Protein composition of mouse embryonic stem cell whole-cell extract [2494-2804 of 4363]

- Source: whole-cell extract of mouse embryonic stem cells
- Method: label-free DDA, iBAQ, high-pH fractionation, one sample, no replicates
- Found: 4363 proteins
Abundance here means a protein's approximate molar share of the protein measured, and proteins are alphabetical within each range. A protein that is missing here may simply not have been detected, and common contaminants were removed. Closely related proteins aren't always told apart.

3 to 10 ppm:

| Gene | Name |
| --- | --- |
| Acaca | Acetyl-CoA carboxylase 1 |
| Acad8 | Isobutyryl-CoA dehydrogenase, mitochondrial |
| Acin1 | Apoptotic chromatin condensation inducer in the nucleus |
| Acp6 | Lysophosphatidic acid phosphatase type 6 |
| Adnp2 | Activity-dependent neuroprotector homeobox protein 2 |
| Ado | 2-aminoethanethiol dioxygenase |
| Adprh | ADP-ribosylhydrolase ARH1 |
| Afdn | Afadin |
| Ago2 | Protein argonaute-2 |
| Agtrap | Type-1 angiotensin II receptor-associated protein |
| Ahcyl2 | Putative adenosylhomocysteinase 3 |
| Akap1 | A-kinase anchor protein 1, mitochondrial |
| Akap10 | A-kinase anchor protein 10, mitochondrial |
| Aldh6a1 | Methylmalonate-semialdehyde/malonate-semialdehyde dehydrogenase [acylating], mitochondrial |
| Alyreffm17 | Aly/REF export factor family member 11 |
| Anapc4 | Anaphase-promoting complex subunit 4 |
| Anapc7 | Anaphase-promoting complex subunit 7 |
| Ankrd17 | Ankyrin repeat domain-containing protein 17 |
| Ankrd40 | Ankyrin repeat domain-containing protein 40 |
| Anxa8 | Annexin A8 |
| Apeh | Acylamino-acid-releasing enzyme |
| Araf | Serine/threonine-protein kinase A-Raf |
| Arfgap3 | ADP-ribosylation factor GTPase-activating protein 3 |
| Asf1a | Histone chaperone ASF1A |
| Atg14 | Beclin 1-associated autophagy-related key regulator |
| Babam2 | BRISC and BRCA1-A complex member 2 |
| Bak1 | Bcl-2 homologous antagonist/killer |
| Blm | RecQ-like DNA helicase BLM |
| Bloc1s5 | Biogenesis of lysosome-related organelles complex 1 subunit 5 |
| Bsdc1 | BSD domain-containing protein 1 |
| Btaf1 | B-TFIID TATA-box binding protein associated factor 1 |
| Cand2 | Cullin-associated NEDD8-dissociated protein 2 |
| Capn7 | Calpain-7 |
| Cars1 | Cysteine--tRNA ligase, cytoplasmic |
| Ccar1 | Cell division cycle and apoptosis regulator protein 1 |
| Ccar2 | Cell cycle and apoptosis regulator protein 2 |
| Ccdc92 | Coiled-coil domain-containing protein 92 |
| Cdc16 | Cell division cycle protein 16 homolog |
| Cdc27 | Cell division cycle protein 27 homolog |
| Cdc73 | Parafibromin |
| Cdk11b | Cyclin-dependent kinase 11B |
| Cdk6 | Cyclin-dependent kinase 6 |
| Cenpo | Centromere protein O |
| Cfap418 | Cilia- and flagella-associated protein 418 |
| Chchd6 | MICOS complex subunit Mic25 |
| Chek1 | Serine/threonine-protein kinase Chk1 |
| Ckap4 | Cytoskeleton-associated protein 4 |
| Commd8 | COMM domain-containing protein 8 |
| Copg2 | Coatomer subunit gamma-2 |
| Coro1b | Coronin-1B |
| Cox20 | Cytochrome c oxidase assembly protein COX20, mitochondrial |
| Cox7a2 | Cytochrome c oxidase subunit 7A2, mitochondrial |
| Cpsf2 | Cleavage and polyadenylation specificity factor subunit 2 |
| Creld2 | Protein disulfide isomerase Creld2 |
| Csk | Tyrosine-protein kinase CSK |
| Ctdp1 | RNA polymerase II subunit A C-terminal domain phosphatase |
| Ctsz | Cathepsin Z |
| Cul1 | Cullin-1 |
| Cwf19l1 | CWF19-like protein 1 |
| Cxadr | Coxsackievirus and adenovirus receptor homolog |
| Cyc1 | Cytochrome c1, heme protein, mitochondrial |
| Dapk3 | Death-associated protein kinase 3 |
| Dctn6 | Dynactin subunit 6 |
| Ddx23 | Probable ATP-dependent RNA helicase DDX23 |
| Decr2 | Peroxisomal 2,4-dienoyl-CoA reductase [(3E)-enoyl-CoA-producing] |
| Derl1 | Derlin-1 |
| Dhrs1 | Dehydrogenase/reductase SDR family member 1 |
| Dhx30 | ATP-dependent RNA helicase DHX30 |
| Diaph1 | Protein diaphanous homolog 1 |
| Dido1 | Death-inducer obliterator 1 |
| Dis3 | Exosome complex exonuclease RRP44 |
| Dlg1 | Disks large homolog 1 |
| Dmap1 | DNA methyltransferase 1-associated protein 1 |
| Dpf1 | Zinc finger protein neuro-d4 |
| Dppa2 | Developmental pluripotency-associated protein 2 |
| Dtd2 | D-aminoacyl-tRNA deacylase 2 |
| Dync1li1 | Cytoplasmic dynein 1 light intermediate chain 1 |
| Eef2kmt | Protein-lysine N-methyltransferase EEF2KMT |
| Ei24 | Etoposide-induced protein 2.4 |
| Eif2b2 | Translation initiation factor eIF2B subunit beta |
| Eif4a2 | Eukaryotic initiation factor 4A-II |
| Eif5a2 | Eukaryotic translation initiation factor 5A-2 |
| Elp1 | Elongator complex protein 1 |
| Elp3 | Elongator complex protein 3 |
| Epop | Elongin BC and Polycomb repressive complex 2-associated protein |
| Erlec1 | Endoplasmic reticulum lectin 1 |
| Etv5 | ETS translocation variant 5 |
| Etv6 | Transcription factor ETV6 |
| Faf2 | FAS-associated factor 2 |
| Faim | Fas apoptotic inhibitory molecule 1 |
| Fam118a | Protein FAM118A |
| Fgfr1op2 | FGFR1 oncogene partner 2 homolog |
| Fhl3 | Four and a half LIM domains protein 3 |
| Fkbp6 | Inactive peptidyl-prolyl cis-trans isomerase FKBP6 |
| Fmr1 | Fragile X messenger ribonucleoprotein 1 |
| Fxr2 | RNA-binding protein FXR2 |
| G6pdx | Glucose-6-phosphate 1-dehydrogenase X |
| Gadd45gip1 | Large ribosomal subunit protein mL64 |
| Gle1 | mRNA export factor GLE1 |
| Golga7 | Golgin subfamily A member 7 |
| Golph3 | Golgi phosphoprotein 3 |
| Gorasp1 | Golgi reassembly-stacking protein 1 |
| Gosr2 | Golgi SNAP receptor complex member 2 |
| Gpd1l | Glycerol-3-phosphate dehydrogenase 1-like protein |
| Grsf1 | G-rich sequence factor 1 |
| Gstm5 | Glutathione S-transferase Mu 5 |
| Gtf2h2 | General transcription factor IIH subunit 2 |
| Gtpbp1 | GTP-binding protein 1 |
| H2bc18/H2bc14 | Histone H2B type 2-B |
| Haus6 | HAUS augmin-like complex, subunit 6 |
| Hdac6 | Protein deacetylase HDAC6 |
| Herc4 | Probable E3 ubiquitin-protein ligase HERC4 |
| Hgs | Hepatocyte growth factor-regulated tyrosine kinase substrate |
| Hjurp | Holliday junction recognition protein |
| Hpdl | 4-hydroxyphenylpyruvate dioxygenase-like protein |
| Hras/Nras | GTPase HRas |
| Hspa1a/Hspa1b | Heat shock 70 kDa protein 1A |
| Imp4 | U3 small nucleolar ribonucleoprotein protein IMP4 |
| Ino80 | Chromatin-remodeling ATPase INO80 |
| Ino80b | INO80 complex subunit B |
| Ints10 | Integrator complex subunit 10 |
| Iqgap1 | Ras GTPase-activating-like protein IQGAP1 |
| Itga6 | Integrin alpha-6 |
| Itgb1bp1 | Integrin beta-1-binding protein 1 |
| Katnb1 | Katanin p80 WD40 repeat-containing subunit B1 |
| Kbtbd8 | Kelch repeat and BTB domain-containing protein 8 |
| Kdm1a | Lysine-specific histone demethylase 1A |
| Kdm3a | Lysine-specific demethylase 3A |
| Kdm4c | Lysine-specific demethylase 4C |
| Ktn1 | Kinectin |
| L2hgdh | L-2-hydroxyglutarate dehydrogenase, mitochondrial |
| Lamp1 | Lysosome-associated membrane glycoprotein 1 |
| Larp7 | La-related protein 7 |
| Las1l | Ribosomal biogenesis protein LAS1L |
| Ldhc | L-lactate dehydrogenase C chain |
| Lemd3 | Inner nuclear membrane protein Man1 |
| Lgals3 | Galectin-3 |
| Lnpk | Endoplasmic reticulum junction formation protein lunapark |
| Lrrc57 | Leucine-rich repeat-containing protein 57 |
| Lysmd2 | LysM and putative peptidoglycan-binding domain-containing protein 2 |
| Lzic | Protein LZIC |
| Maged2 | Melanoma-associated antigen D1 |
| Maoa | Amine oxidase [flavin-containing] A |
| Map1b | Microtubule-associated protein 1B |
| Mapkap1 | Target of rapamycin complex 2 subunit MAPKAP1 |
| Max | Protein max |
| Mcat | Malonyl-CoA-acyl carrier protein transacylase, mitochondrial |
| Mcts2 | Malignant T-cell-amplified sequence 2 |
| Mecr | Enoyl-[acyl-carrier-protein] reductase, mitochondrial |
| Mff | Mitochondrial fission factor |
| Mfn1 | Mitofusin-1 |
| Mgme1 | Mitochondrial genome maintenance exonuclease 1 |
| Mier2 | Mesoderm induction early response protein 2 |
| Mmp14 | Matrix metalloproteinase-14 |
| Mphosph10 | U3 small nucleolar ribonucleoprotein protein MPP10 |
| Mrpl3 | Large ribosomal subunit protein uL3m |
| Mrpl32 | Large ribosomal subunit protein bL32m |
| Mrpl42 | Large ribosomal subunit protein mL42 |
| Mrpl55 | Large ribosomal subunit protein mL55 |
| Mrps25 | Small ribosomal subunit protein mS25 |
| Mrps27 | Small ribosomal subunit protein mS27 |
| Mrps30 | Large ribosomal subunit protein mL65 |
| Mrps9 | Small ribosomal subunit protein uS9m |
| Mrrf | Ribosome-recycling factor, mitochondrial |
| Mta3 | Metastasis-associated protein MTA3 |
| Mterf3 | Transcription termination factor 3, mitochondrial |
| Mtmr14 | Phosphatidylinositol-3,5-bisphosphate 3-phosphatase MTMR14 |
| Mtmr9 | Myotubularin-related protein 9 |
| Mtx2 | Metaxin-2 |
| Mvb12a | Multivesicular body subunit 12A |
| Nabp2 | SOSS complex subunit B1 |
| Ncbp1 | Nuclear cap-binding protein subunit 1 |
| Nckap1 | Nck-associated protein 1 |
| Ncln | BOS complex subunit NCLN |
| Nde1 | Nuclear distribution protein nudE homolog 1 |
| Ndufa11 | NADH dehydrogenase [ubiquinone] 1 alpha subcomplex subunit 11 |
| Nfx1 | Transcriptional repressor NF-X1 |
| Nmd3 | 60S ribosomal export protein NMD3 |
| Nol8 | Nucleolar protein 8 |
| Nsdhl | Sterol-4-alpha-carboxylate 3-dehydrogenase, decarboxylating |
| Nup54 | Nuclear pore complex protein Nup54 |
| Oard1 | ADP-ribose glycohydrolase OARD1 |
| Otud4 | OTU domain-containing protein 4 |
| Ovca2 | Esterase OVCA2 |
| Pacsin3 | Protein kinase C and casein kinase II substrate protein 3 |
| Pak4 | Serine/threonine-protein kinase PAK 4 |
| Pard6b | Partitioning defective 6 homolog beta |
| Pdha1 | Pyruvate dehydrogenase E1 component subunit alpha, somatic form, mitochondrial |
| Pdzd4 | PDZ domain-containing protein 4 |
| Pgm3 | Phosphoacetylglucosamine mutase |
| Phc1 | Polyhomeotic-like protein 1 |
| Phpt1 | 14 kDa phosphohistidine phosphatase |
| Pip4p2 | Type 2 phosphatidylinositol 4,5-bisphosphate 4-phosphatase |
| Plcg2 | 1-phosphatidylinositol 4,5-bisphosphate phosphodiesterase gamma-2 |
| Pls1 | Plastin-1 |
| Pmpcb | Mitochondrial-processing peptidase subunit beta |
| Pola2 | DNA polymerase alpha subunit B |
| Pold1 | DNA polymerase delta catalytic subunit |
| Polr1b | DNA-directed RNA polymerase I subunit RPA2 |
| Polr1g | DNA-directed RNA polymerase I subunit RPA34 |
| Pop1 | Processing of precursor 1, ribonuclease P/MRP family, (S. cerevisiae) |
| Pou2f1 | POU domain, class 2, transcription factor 1 |
| Ppp1r12a | Protein phosphatase 1 regulatory subunit 12A |
| Ppp1r18 | Phostensin |
| Ppp1r8 | Nuclear inhibitor of protein phosphatase 1 |
| Prdx4 | Peroxiredoxin-4 |
| Prkag1 | 5'-AMP-activated protein kinase subunit gamma-1 |
| Prr11 | Proline-rich protein 11 |
| Prrc2a | Protein PRRC2A |
| Psmg2 | Proteasome assembly chaperone 2 |
| Ptgr2 | Prostaglandin reductase 2 |
| Ptk7 | Inactive tyrosine-protein kinase 7 |
| Ptpn23 | Tyrosine-protein phosphatase non-receptor type 23 |
| Purb | Transcriptional regulator protein Pur-beta |
| Q80X32 | UPF0461 protein C5orf24 homolog |
| Qtrt2 | Queuine tRNA-ribosyltransferase accessory subunit 2 |
| Rab34 | Ras-related protein Rab-34 |
| Rad9a | Cell cycle checkpoint control protein RAD9A |
| Rarg | Retinoic acid receptor gamma |
| Rbms2 | RNA-binding motif, single-stranded-interacting protein 2 |
| Rchy1 | RING finger and CHY zinc finger domain-containing protein 1 |
| Rfc1 | Replication factor C subunit 1 |
| Rfxap | Regulatory factor X-associated protein |
| Rida | 2-iminobutanoate/2-iminopropanoate deaminase |
| Rilpl1 | RILP-like protein 1 |
| Rnaseh2b | Ribonuclease H2 subunit B |
| Rnf214 | RING finger protein 214 |
| Rnf5 | E3 ubiquitin-protein ligase RNF5 |
| Rpap1 | RNA polymerase II-associated protein 1 |
| Rpap2 | Putative RNA polymerase II subunit B1 CTD phosphatase Rpap2 |
| Rpf1 | Ribosome production factor 1 |
| Rpusd3 | Mitochondrial mRNA pseudouridine synthase Rpusd3 |
| Rsrc2 | Arginine/serine-rich coiled-coil protein 2 |
| Sap30bp | SAP30-binding protein |
| Scamp3 | Secretory carrier-associated membrane protein 3 |
| Scfd1 | Sec1 family domain-containing protein 1 |
| Sec24c | SEC24 homolog C, COPII coat complex component |
| Sf3b3 | Splicing factor 3B subunit 3 |
| Slc25a1 | Tricarboxylate transport protein, mitochondrial |
| Slc7a6 | Y+L amino acid transporter 2 |
| Smad4 | Mothers against decapentaplegic homolog 4 |
| Smarcad1 | SWI/SNF-related matrix-associated actin-dependent regulator of chromatin subfamily A containing DEAD/H box 1 |
| Smtn | Smoothelin |
| Snap29 | Synaptosomal-associated protein 29 |
| Snapc3 | snRNA-activating protein complex subunit 3 |
| Snrnp200 | U5 small nuclear ribonucleoprotein 200 kDa helicase |
| Snrpb2 | U2 small nuclear ribonucleoprotein B'' |
| Spart | Spartin |
| Spc24 | Kinetochore protein Spc24 |
| Spcs3 | Signal peptidase complex subunit 3 |
| Spin1 | Spindlin-1 |
| Stk26 | Serine/threonine-protein kinase 26 |
| Strn | Striatin |
| Supt6h | Transcription elongation factor SPT6 |
| Swap70 | Switch-associated protein 70 |
| Tada1 | Transcriptional adapter 1 |
| Tada3 | Transcriptional adapter 3 |
| Taf15 | TAF15 RNA polymerase II, TATA box binding protein (TBP)-associated factor |
| Taf9 | Transcription initiation factor TFIID subunit 9 |
| Tagln | Transgelin |
| Tbc1d15 | TBC1 domain family member 15 |
| Tcf3 | Transcription factor E2-alpha |
| Terf1 | Telomeric repeat-binding factor 1 |
| Tex30 | Testis-expressed protein 30 |
| Tfb1m | Dimethyladenosine transferase 1, mitochondrial |
| Tgif1 | Homeobox protein TGIF1 |
| Thoc1 | THO complex subunit 1 |
| Thyn1 | Thymocyte nuclear protein 1 |
| Timm50 | Mitochondrial import inner membrane translocase subunit TIM50 |
| Tjp1 | Tight junction protein 1 |
| Tlk2 | Serine/threonine-protein kinase tousled-like 2 |
| Tp53 | Cellular tumor antigen p53 |
| Tpp2 | Tripeptidyl-peptidase 2 |
| Trh | Pro-thyrotropin-releasing hormone |
| Trip10 | Cdc42-interacting protein 4 |
| Trmt1 | tRNA (guanine(26)-N(2))-dimethyltransferase |
| Trmt13 | tRNA:m(4)X modification enzyme TRM13 homolog |
| Trmt6 | tRNA (adenine(58)-N(1))-methyltransferase non-catalytic subunit TRM6 |
| Tsen2 | tRNA-splicing endonuclease subunit Sen2 |
| Tssc4 | U5 small nuclear ribonucleoprotein TSSC4 |
| Ttc4 | Tetratricopeptide repeat protein 4 |
| Tyw1 | S-adenosyl-L-methionine-dependent tRNA 4-demethylwyosine synthase TYW1 |
| Ubxn6 | UBX domain-containing protein 6 |
| Ufd1 | Ubiquitin recognition factor in ER-associated degradation protein 1 |
| Ufsp2 | Ufm1-specific protease 2 |
| Ugp2 | UTP--glucose-1-phosphate uridylyltransferase |
| Unc45a | Protein unc-45 homolog A |
| Uqcc2 | Ubiquinol-cytochrome c reductase complex assembly factor 2 |
| Usp9x | Ubiquitin carboxyl-terminal hydrolase 9X |
| Wapl | Wings apart-like protein homolog |
| Washc2 | WASH complex subunit 2 |
| Wdr3 | WD repeat-containing protein 3 |
| Wdr43 | WD repeat-containing protein 43 |
| Wdr83os | PAT complex subunit Asterix |
| Wdr89 | WD repeat-containing protein 89 |
| Wiz | Widely-interspaced zinc finger motifs |
| Xpa | DNA repair protein complementing XP-A cells homolog |
| Xrcc1 | DNA repair protein XRCC1 |
| Yeats4 | YEATS domain-containing protein 4 |
| Zc3h18 | Zinc finger CCCH domain-containing protein 18 |
| Zc3h8 | Zinc finger CCCH domain-containing protein 8 |
| Zfp185 | Zinc finger protein 185 |
| Zmat3 | Zinc finger matrin-type protein 3 |
| Zmym4 | Zinc finger MYM-type protein 4 |
| Znf207 | BUB3-interacting and GLEBS motif-containing protein ZNF207 |
| Znf277 | Zinc finger protein 277 |
| Znf524 | Zinc finger protein 524 |
| Znhit3 | Zinc finger HIT domain-containing protein 3 |
| Zrsr2 | U2 small nuclear ribonucleoprotein auxiliary factor 35 kDa subunit-related protein 2 |
| Zwilch | Protein zwilch homolog |
| Zyx | Zyxin |